Uncharacterized protein (PF3D7_1436700) in Plasmodium falciparum

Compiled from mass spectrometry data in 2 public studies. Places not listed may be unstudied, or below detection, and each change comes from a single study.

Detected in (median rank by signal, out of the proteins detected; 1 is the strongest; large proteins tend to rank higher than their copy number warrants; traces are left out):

asexual blood stage (Plasmodium falciparum with Homo sapiens) — #2800 of 5900 (1 study)
gametocytes — #2900 of 4700 (1 study)

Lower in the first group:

Plasmodium falciparum gametocytes in cultured human red blood cells; GD1 knockout vs wild type, day 5: 1.7× (n=5)